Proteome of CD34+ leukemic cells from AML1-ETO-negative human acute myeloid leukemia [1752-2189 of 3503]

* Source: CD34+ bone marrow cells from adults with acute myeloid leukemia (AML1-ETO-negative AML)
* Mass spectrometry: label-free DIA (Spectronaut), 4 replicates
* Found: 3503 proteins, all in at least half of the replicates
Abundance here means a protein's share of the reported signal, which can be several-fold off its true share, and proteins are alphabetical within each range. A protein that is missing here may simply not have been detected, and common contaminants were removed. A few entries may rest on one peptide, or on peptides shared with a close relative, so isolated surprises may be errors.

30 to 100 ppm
Alpha-2-macroglobulin (A2M) [P01023]; ATP-binding cassette sub-family E member 1 (ABCE1) [P61221]; BRISC complex subunit Abraxas 2 (ABRAXAS2) [Q15018]; Acyl-coenzyme A thioesterase 9, mitochondrial (ACOT9) [Q9Y305]; Long-chain-fatty-acid--CoA ligase 4 (ACSL4) [O60488]; Gamma-adducin (ADD3) [Q9UEY8]; Adenylosuccinate lyase (ADSL) [P30566]; Alpha-fetoprotein (AFP) [P02771]; Protein argonaute-1 (AGO1) [Q9UL18]; CD166 antigen (ALCAM) [Q13740]; Aldehyde dehydrogenase family 16 member A1 (ALDH16A1) [Q8IZ83]; Annexin A13 (ANXA13) [P27216]; AP-1 complex subunit beta-1 (AP1B1) [Q10567]; AP-3 complex subunit beta-2 (AP3B2) [Q13367].
AP-3 complex subunit sigma-1 (AP3S1) [Q92572]; Acylamino-acid-releasing enzyme (APEH) [P13798]; Methylthioribulose-1-phosphate dehydratase (APIP) [Q96GX9]; Apolipoprotein A-I (APOA1) [P02647]; MICOS complex subunit MIC27 (APOOL) [Q6UXV4]; DCC-interacting protein 13-alpha (APPL1) [Q9UKG1]; ADP-ribosylation factor 6 (ARF6) [P62330]; Arfaptin-1 (ARFIP1) [P53367]; Rho GTPase-activating protein 4 (ARHGAP4) [P98171]; ADP-ribosylation factor-like protein 2 (ARL2) [P36404]; ADP-ribosylation factor-like protein 8B (ARL8B) [Q9NVJ2]; Beta-arrestin-1 (ARRB1) [P49407]; Beta-arrestin-2 (ARRB2) [P32121]; Arylsulfatase A (ARSA) [P15289].
Set1/Ash2 histone methyltransferase complex subunit ASH2 (ASH2L) [Q9UBL3]; Probable bifunctional dTTP/UTP pyrophosphatase/methyltransferase protein (ASMTL) [O95671]; V-type proton ATPase subunit F (ATP6V1F) [Q16864]; V-type proton ATPase subunit H (ATP6V1H) [Q9UI12]; Transcriptional regulator ATRX (ATRX) [P46100]; Ataxin-10 (ATXN10) [Q9UBB4]; Ataxin-3 (ATXN3) [P54252]; BRISC and BRCA1-A complex member 1 (BABAM1) [Q9NWV8]; BRISC and BRCA1-A complex member 2 (BABAM2) [Q9NXR7]; Brain acid soluble protein 1 (BASP1) [P80723]; Tyrosine-protein kinase BAZ1B (BAZ1B) [Q9UIG0]; BRCA2 and CDKN1A-interacting protein (BCCIP) [Q9P287]; Apoptosis regulator Bcl-2 (BCL2) [P10415]; Vesicle transport protein SEC20 (BNIP1) [Q12981].
Ribosome biogenesis protein BOP1 (BOP1) [Q14137]; Golgi-resident adenosine 3',5'-bisphosphate 3'-phosphatase (BPNT2) [Q9NX62]; Bromodomain-containing protein 8 (BRD8) [Q9H0E9]; BRI3-binding protein (BRI3BP) [Q8WY22]; eIF5-mimic protein 2 (BZW1) [Q7L1Q6]; Complement C3 (C3) [P01024]; Calcium-binding protein 39 (CAB39) [Q9Y376]; Calcium/calmodulin-dependent protein kinase type II subunit gamma (CAMK2G) [Q13555]; Cysteine--tRNA ligase, cytoplasmic (CARS1) [P49589]; Caspase-6 (CASP6) [P55212]; Caspase-8 (CASP8) [Q14790]; E3 ubiquitin-protein ligase CBL (CBL) [P22681]; Coiled-coil domain-containing protein 86 (CCDC86) [Q9H6F5]; CD2 antigen cytoplasmic tail-binding protein 2 (CD2BP2) [O95400].
Hematopoietic progenitor cell antigen CD34 (CD34) [P28906]; Lymphocyte function-associated antigen 3 (CD58) [P19256]; CDC42 small effector protein 2 (CDC42SE2) [Q9NRR3]; Cyclin-dependent kinase 11B (CDK11B) [P21127]; CDK5 regulatory subunit-associated protein 3 (CDK5RAP3) [Q96JB5]; Phosphatidate cytidylyltransferase 2 (CDS2) [O95674]; Chromodomain Y-like protein (CDYL) [Q9Y232]; Cilia- and flagella-associated protein 20 (CFAP20) [Q9Y6A4]; Charged multivesicular body protein 3 (CHMP3) [Q9Y3E7]; Charged multivesicular body protein 6 (CHMP6) [Q96FZ7]; Chromatin accessibility complex protein 1 (CHRAC1) [Q9NRG0]; Chromatin target of PRMT1 protein (CHTOP) [Q9Y3Y2]; Cold-inducible RNA-binding protein (CIRBP) [Q14011]; CCHC-type zinc finger nucleic acid binding protein (CNBP) [P62633].
Cytochrome c oxidase assembly factor 4 homolog, mitochondrial (COA4) [Q9NYJ1]; Procollagen galactosyltransferase 1 (COLGALT1) [Q8NBJ5]; Coatomer subunit epsilon (COPE) [O14579]; Coatomer subunit gamma-2 (COPG2) [Q9UBF2]; COP9 signalosome complex subunit 6 (COPS6) [Q7L5N1]; COP9 signalosome complex subunit 8 (COPS8) [Q99627]; 2-methoxy-6-polyprenyl-1,4-benzoquinol methylase, mitochondrial (COQ5) [Q5HYK3]; Copine-3 (CPNE3) [O75131]; Oxygen-dependent coproporphyrinogen-III oxidase, mitochondrial (CPOX) [P36551]; Cellular retinoic acid-binding protein 1 (CRABP1) [P29762]; Protein cereblon (CRBN) [Q96SW2]; Protein CREG1 (CREG1) [O75629]; Crooked neck-like protein 1 (CRNKL1) [Q9BZJ0]; Cathepsin B (CTSB) [P07858].
Cullin-2 (CUL2) [Q13617]; Cullin-5 (CUL5) [Q93034]; Aspartate--tRNA ligase, mitochondrial (DARS2) [Q6PI48]; dCTP pyrophosphatase 1 (DCTPP1) [Q9H773]; L-xylulose reductase (DCXR) [Q7Z4W1]; Probable ATP-dependent RNA helicase DDX27 (DDX27) [Q96GQ7]; Derlin-1 (DERL1) [Q9BUN8]; Dehydrogenase/reductase SDR family member 4 (DHRS4) [Q9BTZ2]; Pre-mRNA-splicing factor ATP-dependent RNA helicase DHX16 (DHX16) [O60231]; ATP synthase subunit s, mitochondrial (DMAC2L) [Q99766]; Dynamin-binding protein (DNMBP) [Q6XZF7]; Deoxynucleotidyltransferase terminal-interacting protein 2 (DNTTIP2) [Q5QJE6]; Dedicator of cytokinesis protein 11 (DOCK11) [Q5JSL3]; Dolichol-phosphate mannosyltransferase subunit 1 (DPM1) [O60762].
Dr1-associated corepressor (DRAP1) [Q14919]; Desmoglein-3 (DSG3) [P32926]; Desmoplakin (DSP) [P15924]; Enoyl-CoA delta isomerase 2 (ECI2) [O75521]; Proteasome adapter and scaffold protein ECM29 (ECPAS) [Q5VYK3]; Enhancer of mRNA-decapping protein 4 (EDC4) [Q6P2E9]; Early endosome antigen 1 (EEA1) [Q15075]; Eukaryotic translation elongation factor 1 epsilon-1 (EEF1E1) [O43324]; EF-hand calcium-binding domain-containing protein 3 (EFCAB3) [Q8N7B9]; EH domain-binding protein 1-like protein 1 (EHBP1L1) [Q8N3D4]; EH domain-containing protein 1 (EHD1) [Q9H4M9]; Zinc phosphodiesterase ELAC protein 2 (ELAC2) [Q9BQ52]; Elongin-C (ELOC) [Q15369]; Emerin (EMD) [P50402].
Ribosomal RNA small subunit methyltransferase NEP1 (EMG1) [Q92979]; Echinoderm microtubule-associated protein-like 3 (EML3) [Q32P44]; Protein 4.1 (EPB41) [P11171]; Epidermal growth factor receptor substrate 15-like 1 (EPS15L1) [Q9UBC2]; Ena/VASP-like protein (EVL) [Q9UI08]; Exocyst complex component 3 (EXOC3) [O60645]; Exocyst complex component 7 (EXOC7) [Q9UPT5]; Exocyst complex component 8 (EXOC8) [Q8IYI6]; Exosome complex component RRP43 (EXOSC8) [Q96B26]; Coagulation factor XIII A chain (F13A1) [P00488]; Protein FAM114A2 (FAM114A2) [Q9NRY5]; Protein FAM98A (FAM98A) [Q8NCA5]; NADPH:adrenodoxin oxidoreductase, mitochondrial (FDXR) [P22570]; Peptidyl-prolyl cis-trans isomerase FKBP8 (FKBP8) [Q14318].
Tissue alpha-L-fucosidase (FUCA1) [P04066]; FUN14 domain-containing protein 2 (FUNDC2) [Q9BWH2]; Polypeptide N-acetylgalactosaminyltransferase 1 (GALNT1) [Q10472]; N-acetylgalactosaminyltransferase 7 (GALNT7) [Q86SF2]; GTPase-activating protein and VPS9 domain-containing protein 1 (GAPVD1) [Q14C86]; Glutamine amidotransferase-like class 1 domain-containing protein 1 (GATD1) [Q8NB37]; Grancalcin (GCA) [P28676]; Elongation factor G, mitochondrial (GFM1) [Q96RP9]; ARF GTPase-activating protein GIT1 (GIT1) [Q9Y2X7]; Beta-galactosidase (GLB1) [P16278]; Glutaminase kidney isoform, mitochondrial (GLS) [O94925]; GDP-mannose 4,6 dehydratase (GMDS) [O60547]; Mannose-1-phosphate guanylyltransferase regulatory subunit alpha (GMPPA) [Q96IJ6]; GMP synthase [glutamine-hydrolyzing] (GMPS) [P49915].
Guanine nucleotide-binding protein G(q) subunit alpha (GNAQ) [P50148]; Guanine nucleotide-binding protein G(I)/G(S)/G(O) subunit gamma-5 (GNG5) [P63218]; Guanine nucleotide-binding protein G(I)/G(S)/G(O) subunit gamma-7 (GNG7) [O60262]; Guanine nucleotide-binding protein-like 3 (GNL3) [Q9BVP2]; Dihydroxyacetone phosphate acyltransferase (GNPAT) [O15228]; Glucosamine-6-phosphate deaminase 1 (GNPDA1) [P46926]; Aspartate aminotransferase, cytoplasmic (GOT1) [P17174]; Glycerol-3-phosphate dehydrogenase, mitochondrial (GPD2) [P43304]; COP9 signalosome complex subunit 1 (GPS1) [Q13098]; Transcription initiation factor IIA subunit 1 (GTF2A1) [P52655]; General transcription factor IIE subunit 1 (GTF2E1) [P29083]; General transcription factor IIF subunit 2 (GTF2F2) [P13984]; Hemoglobin subunit beta (HBB) [P68871]; Histone deacetylase 2 (HDAC2) [Q92769].
Haloacid dehalogenase-like hydrolase domain-containing 5 (HDHD5) [Q9BXW7]; Protein Hook homolog 3 (HOOK3) [Q86VS8]; 17S U2 SnRNP complex component HTATSF1 (HTATSF1) [O43719]; Huntingtin-interacting protein K (HYPK) [Q9NX55]; Intercellular adhesion molecule 1 (ICAM1) [P05362]; Intercellular adhesion molecule 3 (ICAM3) [P32942]; Isocitrate dehydrogenase [NAD] subunit gamma, mitochondrial (IDH3G) [P51553]; Intraflagellar transport protein 25 homolog (IFT25) [Q9Y547]; DNA-binding protein Ikaros (IKZF1) [Q13422]; Inosine-5'-monophosphate dehydrogenase 1 (IMPDH1) [P20839]; Importin-5 (IPO5) [O00410]; Importin-7 (IPO7) [O95373]; Importin-9 (IPO9) [Q96P70]; IST1 homolog (IST1) [P53990].
Integrin beta-1 (ITGB1) [P05556]; Inositol 1,4,5-trisphosphate-gated calcium channel ITPR1 (ITPR1) [Q14643]; Protein IWS1 homolog (IWS1) [Q96ST2]; Jupiter microtubule associated homolog 1 (JPT1) [Q9UK76]; Kinesin-like protein KIF15 (KIF15) [Q9NS87]; Keratin, type I cytoskeletal 18 (KRT18) [P05783]; LEM domain-containing protein 2 (LEMD2) [Q8NC56]; DNA ligase 1 (LIG1) [P18858]; DNA ligase 3 (LIG3) [P49916]; VIP36-like protein (LMAN2L) [Q9H0V9]; Leucyl-cystinyl aminopeptidase (LNPEP) [Q9UIQ6]; Leupaxin (LPXN) [O60711]; Protein LSM14 homolog A (LSM14A) [Q8ND56]; U6 snRNA-associated Sm-like protein LSm4 (LSM4) [Q9Y4Z0].
U6 snRNA-associated Sm-like protein LSm5 (LSM5) [Q9Y4Y9]; Lysophospholipase-like protein 1 (LYPLAL1) [Q5VWZ2]; LysM and putative peptidoglycan-binding domain-containing protein 2 (LYSMD2) [Q8IV50]; Leucine zipper transcription factor-like protein 1 (LZTFL1) [Q9NQ48]; Dual specificity mitogen-activated protein kinase kinase 1 (MAP2K1) [Q02750]; Dual specificity mitogen-activated protein kinase kinase 2 (MAP2K2) [P36507]; MAP7 domain-containing protein 1 (MAP7D1) [Q3KQU3]; Microtubule-associated protein RP/EB family member 2 (MAPRE2) [Q15555]; Protein max (MAX) [P61244]; Muscleblind-like protein 1 (MBNL1) [Q9NR56]; DNA replication licensing factor MCM7 (MCM7) [P33993]; Mediator of DNA damage checkpoint protein 1 (MDC1) [Q14676]; Enoyl-[acyl-carrier-protein] reductase, mitochondrial (MECR) [Q9BV79]; Protein MEMO1 (MEMO1) [Q9Y316].
Transport and Golgi organization protein 1 homolog (MIA3) [Q5JRA6]; Mitotic deacetylase-associated SANT domain protein (MIDEAS) [Q6PJG2]; ER membrane protein complex subunit 5 (MMGT1) [Q8N4V1]; Mannosyl-oligosaccharide glucosidase (MOGS) [Q13724]; U3 small nucleolar ribonucleoprotein protein MPP10 (MPHOSPH10) [O00566]; 55 kDa erythrocyte membrane protein (MPP1) [Q00013]; Double-strand break repair protein MRE11 (MRE11) [P49959]; Large ribosomal subunit protein bL19m (MRPL19) [P49406]; Large ribosomal subunit protein uL2m (MRPL2) [Q5T653]; Large ribosomal subunit protein uL22m (MRPL22) [Q9NWU5]; Large ribosomal subunit protein uL24m (MRPL24) [Q96A35]; Large ribosomal subunit protein mL38 (MRPL38) [Q96DV4]; Large ribosomal subunit protein mL39 (MRPL39) [Q9NYK5]; Large ribosomal subunit protein bL9m (MRPL9) [Q9BYD2].
Small ribosomal subunit protein uS10m (MRPS10) [P82664]; Small ribosomal subunit protein mS23 (MRPS23) [Q9Y3D9]; Small ribosomal subunit protein mS33 (MRPS33) [Q9Y291]; Small ribosomal subunit protein uS9m (MRPS9) [P82933]; RNA-binding protein Musashi homolog 2 (MSI2) [Q96DH6]; Methionine-R-sulfoxide reductase B2, mitochondrial (MSRB2) [Q9Y3D2]; Methionine-R-sulfoxide reductase B3 (MSRB3) [Q8IXL7]; Myeloid-associated differentiation marker (MYADM) [Q96S97]; N-alpha-acetyltransferase 15, NatA auxiliary subunit (NAA15) [Q9BXJ9]; Nicotinamide phosphoribosyltransferase (NAMPT) [P43490]; Probable N-acetyltransferase 14 (NAT14) [Q8WUY8]; BOS complex subunit NCLN (NCLN) [Q969V3]; NADH dehydrogenase [ubiquinone] 1 alpha subcomplex subunit 10, mitochondrial (NDUFA10) [O95299]; NADH dehydrogenase [ubiquinone] 1 alpha subcomplex subunit 6 (NDUFA6) [P56556].
NADH dehydrogenase [ubiquinone] iron-sulfur protein 2, mitochondrial (NDUFS2) [O75306]; NADH dehydrogenase [ubiquinone] iron-sulfur protein 6, mitochondrial (NDUFS6) [O75380]; NADH dehydrogenase [ubiquinone] iron-sulfur protein 8, mitochondrial (NDUFS8) [O00217]; NADH dehydrogenase [ubiquinone] flavoprotein 2, mitochondrial (NDUFV2) [P19404]; Negative elongation factor A (NELFA) [Q9H3P2]; Nucleoside diphosphate kinase 3 (NME3) [Q13232]; Nicotinamide/nicotinic acid mononucleotide adenylyltransferase 1 (NMNAT1) [Q9HAN9]; Nucleolar protein 16 (NOP16) [Q9Y3C1]; Nuclear respiratory factor 1 (NRF1) [Q16656]; Cancer-related nucleoside-triphosphatase (NTPCR) [Q9BSD7]; Oxidized purine nucleoside triphosphate hydrolase (NUDT1) [P36639]; Nucleoporin Nup37 (NUP37) [Q8NFH4]; Nucleoporin p54 (NUP54) [Q7Z3B4]; Nuclear pore complex protein Nup88 (NUP88) [Q99567].
Nuclear RNA export factor 1 (NXF1) [Q9UBU9]; OCIA domain-containing protein 1 (OCIAD1) [Q9NX40]; ORM1-like protein 3 (ORMDL3) [Q8N138]; Oxysterol-binding protein 1 (OSBP) [P22059]; Oligosaccharyltransferase complex subunit OSTC (OSTC) [Q9NRP0]; Succinyl-CoA:3-ketoacid coenzyme A transferase 1, mitochondrial (OXCT1) [P55809]; Polyadenylate-binding protein 4 (PABPC4) [Q13310]; Platelet-activating factor acetylhydrolase IB subunit alpha2 (PAFAH1B2) [P68402]; Polyadenylate-binding protein-interacting protein 1 (PAIP1) [Q9H074]; PALM2-AKAP2 fusion protein (PALM2AKAP2) [Q9Y2D5]; Gamma-parvin (PARVG) [Q9HBI0]; PAX3- and PAX7-binding protein 1 (PAXBP1) [Q9Y5B6]; Protein PAXX (PAXX) [Q9BUH6]; Protein PBDC1 (PBDC1) [Q9BVG4].
Ethanolamine-phosphate cytidylyltransferase (PCYT2) [Q99447]; 28 kDa heat- and acid-stable phosphoprotein (PDAP1) [Q13442]; 2',5'-phosphodiesterase 12 (PDE12) [Q6L8Q7]; Pyruvate dehydrogenase protein X component, mitochondrial (PDHX) [O00330]; PDZ and LIM domain protein 2 (PDLIM2) [Q96JY6]; Pyruvate dehydrogenase phosphatase regulatory subunit, mitochondrial (PDPR) [Q8NCN5]; p53 and DNA damage-regulated protein 1 (PDRG1) [Q9NUG6]; Sister chromatid cohesion protein PDS5 homolog B (PDS5B) [Q9NTI5]; Platelet endothelial cell adhesion molecule (PECAM1) [P16284]; Peroxisomal membrane protein PEX14 (PEX14) [O75381]; Prefoldin subunit 4 (PFDN4) [Q9NQP4]; 14 kDa phosphohistidine phosphatase (PHPT1) [Q9NRX4]; Phosphatidylinositol-binding clathrin assembly protein (PICALM) [Q13492]; Phosphatidylinositol transfer protein alpha isoform (PITPNA) [Q00169].
Presequence protease, mitochondrial (PITRM1) [Q5JRX3]; Serine/threonine-protein kinase N1 (PKN1) [Q16512]; Mitochondrial-processing peptidase subunit alpha (PMPCA) [Q10713]; Phosphomevalonate kinase (PMVK) [Q15126]; Probable thioesterase PNKD (PNKD) [Q8N490]; Polyribonucleotide nucleotidyltransferase 1, mitochondrial (PNPT1) [Q8TCS8]; DNA polymerase delta subunit 3 (POLD3) [Q15054]; DNA-directed RNA polymerase I subunit RPA1 (POLR1A) [O95602]; Phosphopantothenate--cysteine ligase (PPCS) [Q9HAB8]; Peptidyl-prolyl cis-trans isomerase-like 1 (PPIL1) [Q9Y3C6]; Peptidyl-prolyl cis-trans isomerase-like 3 (PPIL3) [Q9H2H8]; Serine/threonine-protein phosphatase 1 regulatory subunit 10 (PPP1R10) [Q96QC0]; Serine/threonine-protein phosphatase 2A catalytic subunit beta isoform (PPP2CB/PPP2CA) [P62714]; Serine/threonine-protein phosphatase 4 regulatory subunit 2 (PPP4R2) [Q9NY27].
Serine/threonine-protein phosphatase 4 regulatory subunit 3A (PPP4R3A) [Q6IN85]; Proline-rich protein PRCC (PRCC) [Q92733]; Peroxiredoxin-4 (PRDX4) [Q13162]; Prolyl endopeptidase (PREP) [P48147]; Protein PRRC1 (PRRC1) [Q96M27]; Serine protease 57 (PRSS57) [Q6UWY2]; Myeloblastin (PRTN3) [P24158]; 26S proteasome non-ATPase regulatory subunit 13 (PSMD13) [Q9UNM6]; PSME3-interacting protein (PSME3IP1) [Q9GZU8]; Proteasome inhibitor PI31 subunit (PSMF1) [Q92530]; Polypyrimidine tract-binding protein 3 (PTBP3) [O95758]; Small ribosomal subunit protein mS39 (PTCD3) [Q96EY7]; Prostaglandin E synthase 2 (PTGES2) [Q9H7Z7]; Tyrosine-protein phosphatase non-receptor type 1 (PTPN1) [P18031].
Putative peptidyl-tRNA hydrolase PTRHD1 (PTRHD1) [Q6GMV3]; Pumilio homolog 1 (PUM1) [Q14671]; Pumilio homolog 3 (PUM3) [Q15397]; Pseudouridylate synthase 1 homolog (PUS1) [Q9Y606]; Glutamine--tRNA ligase (QARS1) [P47897]; Ras-related protein Rab-10 (RAB10) [P61026]; Rab11 family-interacting protein 1 (RAB11FIP1) [Q6WKZ4]; Ras-related protein Rab-18 (RAB18) [Q9NP72]; Rab3 GTPase-activating protein non-catalytic subunit (RAB3GAP2) [Q9H2M9]; Ras-related protein Rab-5A (RAB5A) [P20339]; Ras-related protein Ral-A (RALA) [P11233]; Ran-binding protein 3 (RANBP3) [Q9H6Z4]; Ras-related protein Rap-2b (RAP2B) [P61225]; Retinoblastoma-associated protein (RB1) [P06400].
RNA-binding motif, single-stranded-interacting protein 1 (RBMS1) [P29558]; Retinol dehydrogenase 11 (RDH11) [Q8TC12]; Protein RER1 (RER1) [O15258]; Replication factor C subunit 2 (RFC2) [P35250]; Replication factor C subunit 4 (RFC4) [P35249]; Refilin-B (RFLNB) [Q8N5W9]; Rho-related GTP-binding protein RhoB (RHOB) [P62745]; Non-secretory ribonuclease (RNASE2) [P10153]; Ribonuclease H2 subunit A (RNASEH2A) [O75792]; Ribonuclease T2 (RNASET2) [O00584]; E3 ubiquitin-protein ligase BRE1B (RNF40) [O75150]; mRNA cap guanine-N(7) methyltransferase (RNMT) [O43148]; Rho-associated protein kinase 1 (ROCK1) [Q13464]; Replication protein A 14 kDa subunit (RPA3) [P35244].
Ribose-5-phosphate isomerase (RPIA) [P49247]; Regulation of nuclear pre-mRNA domain-containing protein 1A (RPRD1A) [Q96P16]; Regulation of nuclear pre-mRNA domain-containing protein 2 (RPRD2) [Q5VT52]; Small ribosomal subunit protein eS17 (RPS17) [P08708]; Ribosomal protein S6 kinase alpha-4 (RPS6KA4) [O75676]; Ribosomal RNA processing protein 1 homolog A (RRP1) [P56182]; RNA polymerase-associated protein RTF1 homolog (RTF1) [Q92541]; Runt-related transcription factor 1 (RUNX1) [Q01196]; Runt-related transcription factor 3 (RUNX3) [Q13761]; Protein S100-P (S100P) [P25815]; Histone deacetylase complex subunit SAP130 (SAP130) [Q9H0E3]; Small COPII coat GTPase SAR1B (SAR1B) [Q9Y6B6]; Secretory carrier-associated membrane protein 2 (SCAMP2) [O15127]; Secretory carrier-associated membrane protein 4 (SCAMP4) [Q969E2].
Lysosome membrane protein 2 (SCARB2) [Q14108]; Selenocysteine lyase (SCLY) [Q96I15]; Protein transport protein Sec16A (SEC16A) [O15027]; Protein transport protein Sec23A (SEC23A) [Q15436]; Protein transport protein Sec24D (SEC24D) [O94855]; Translocation protein SEC62 (SEC62) [Q99442]; Translocation protein SEC63 homolog (SEC63) [Q9UGP8]; Endophilin-A2 (SH3GL1) [Q99961]; Shootin-1 (SHTN1) [A0MZ66]; Paired amphipathic helix protein Sin3a (SIN3A) [Q96ST3]; Signal-induced proliferation-associated protein 1 (SIPA1) [Q96FS4]; Src kinase-associated phosphoprotein 2 (SKAP2) [O75563]; Tricarboxylate transport protein, mitochondrial (SLC25A1) [P53007]; Mitochondrial 2-oxoglutarate/malate carrier protein (SLC25A11) [Q02978].
Electrogenic sodium bicarbonate cotransporter 1 (SLC4A4) [Q9Y6R1]; Synaptosomal-associated protein 23 (SNAP23) [O00161]; U4/U6.U5 small nuclear ribonucleoprotein 27 kDa protein (SNRNP27) [Q8WVK2]; Sperm-associated antigen 7 (SPAG7) [O75391]; Spartin (SPART) [Q8N0X7]; Spatacsin (SPG11) [Q96JI7]; Maspardin (SPG21) [Q9NZD8]; Leukosialin (SPN) [P16150]; Splicing regulatory glutamine/lysine-rich protein 1 (SREK1) [Q8WXA9]; Serglycin (SRGN) [P10124]; Protein SSXT (SS18) [Q15532]; Single-stranded DNA-binding protein 3 (SSBP3) [Q9BWW4]; Stabilin-1 (STAB1) [Q9NY15]; Signal transducing adapter molecule 1 (STAM) [Q92783].
Stromal interaction molecule 1 (STIM1) [Q13586]; Serine/threonine-protein kinase 4 (STK4) [Q13043]; Stomatin (STOM) [P27105]; Serine-threonine kinase receptor-associated protein (STRAP) [Q9Y3F4]; Syntaxin-binding protein 2 (STXBP2) [Q15833]; Succinate--CoA ligase [ADP/GDP-forming] subunit alpha, mitochondrial (SUCLG1) [P53597]; Sulfotransferase 1A3 (SULT1A3/SULT1A4) [P0DMM9]; ATP-dependent RNA helicase SUPV3L1, mitochondrial (SUPV3L1) [Q8IYB8]; Surfeit locus protein 6 (SURF6) [O75683]; Switch-associated protein 70 (SWAP70) [Q9UH65]; Transforming acidic coiled-coil-containing protein 1 (TACC1) [O75410]; Protein TASOR (TASOR) [Q9UK61]; TBC1 domain family member 13 (TBC1D13) [Q9NVG8]; Tubulin-specific chaperone C (TBCC) [Q15814].
Transducin beta-like protein 2 (TBL2) [Q9Y4P3]; Transcription elongation factor A protein-like 3 (TCEAL3) [Q969E4]; Protein TFG (TFG) [Q92734]; THO complex subunit 2 (THOC2) [Q8NI27]; THUMP domain-containing protein 1 (THUMPD1) [Q9NXG2]; Mitochondrial import inner membrane translocase subunit Tim10 (TIMM10) [P62072]; Mitochondrial import inner membrane translocase subunit TIM44 (TIMM44) [O43615]; Mitochondrial import inner membrane translocase subunit TIM50 (TIMM50) [Q3ZCQ8]; Transmembrane 9 superfamily member 3 (TM9SF3) [Q9HD45]; Putative divalent cation/proton antiporter TMEM165 (TMEM165) [Q9HC07]; Transmembrane protein 192 (TMEM192) [Q8IY95]; Transmembrane protein 205 (TMEM205) [Q6UW68]; Transmembrane protein 214 (TMEM214) [Q6NUQ4]; Thioredoxin-related transmembrane protein 2 (TMX2) [Q9Y320].
Mitochondrial import receptor subunit TOM34 (TOMM34) [Q15785]; EKC/KEOPS complex subunit TP53RK (TP53RK) [Q96S44]; Tumor protein D52 (TPD52) [P55327]; Tropomyosin alpha-1 chain (TPM1) [P09493]; Transformer-2 protein homolog alpha (TRA2A) [Q13595]; TRAF3-interacting JNK-activating modulator (TRAF3IP3) [Q9Y228]; Translin (TSN) [Q15631]; Translocator protein (TSPO) [P30536]; U5 small nuclear ribonucleoprotein TSSC4 (TSSC4) [Q9Y5U2]; Tubulin--tyrosine ligase-like protein 12 (TTLL12) [Q14166]; Thioredoxin reductase 2, mitochondrial (TXNRD2) [Q9NNW7]; NEDD8-activating enzyme E1 catalytic subunit (UBA3) [Q8TBC4]; Ubiquitin-like modifier-activating enzyme 6 (UBA6) [A0AVT1]; Ubiquitin-like modifier-activating enzyme 7 (UBA7) [P41226].
Ubiquitin-conjugating enzyme E2 L3 (UBE2L3) [P68036]; UBX domain-containing protein 7 (UBXN7) [O94888]; Ubiquitin carboxyl-terminal hydrolase isozyme L5 (UCHL5) [Q9Y5K5]; E3 UFM1-protein ligase 1 (UFL1) [O94874]; Uridine 5'-monophosphate synthase (UMPS) [P11172]; Protein unc-13 homolog D (UNC13D) [Q70J99]; Regulator of nonsense transcripts 1 (UPF1) [Q92900]; Ubiquinol-cytochrome c reductase complex assembly factor 2 (UQCC2) [Q9BRT2]; U3 small nucleolar RNA-associated protein 14 homolog A (UTP14A) [Q9BVJ6]; Vesicle-associated membrane protein 2 (VAMP2) [P63027]; Intermembrane lipid transfer protein VPS13C (VPS13C) [Q709C8]; Vacuolar protein sorting-associated protein 26B (VPS26B) [Q4G0F5]; Actin-binding protein WASF2 (WASF2) [Q9Y6W5]; Putative WAS protein family homolog 3 (WASH3P/WASH2P) [C4AMC7].
WASH complex subunit 3 (WASHC3) [Q9Y3C0]; WASH complex subunit 5 (WASHC5) [Q12768]; WD repeat-containing protein 18 (WDR18) [Q9BV38]; WD repeat-containing protein 3 (WDR3) [Q9UNX4]; pre-mRNA 3' end processing protein WDR33 (WDR33) [Q9C0J8]; WD repeat-containing protein 43 (WDR43) [Q15061]; WD repeat-containing protein 44 (WDR44) [Q5JSH3]; WD repeat-containing protein 5 (WDR5) [P61964]; WD repeat-containing protein 82 (WDR82) [Q6UXN9]; Pre-mRNA-splicing factor SYF1 (XAB2) [Q9HCS7]; Exportin-1 (XPO1) [O14980]; YTH domain-containing protein 1 (YTHDC1) [Q96MU7]; Zinc finger CCCH domain-containing protein 14 (ZC3H14) [Q6PJT7]; Zinc finger CCCH domain-containing protein 15 (ZC3H15) [Q8WU90].
Zinc finger CCCH-type antiviral protein 1 (ZC3HAV1) [Q7Z2W4]; Zinc finger Y-chromosomal protein (ZFY/ZFX) [P08048]; CAAX prenyl protease 1 homolog (ZMPSTE24) [O75844]; Zinc finger protein 638 (ZNF638) [Q14966].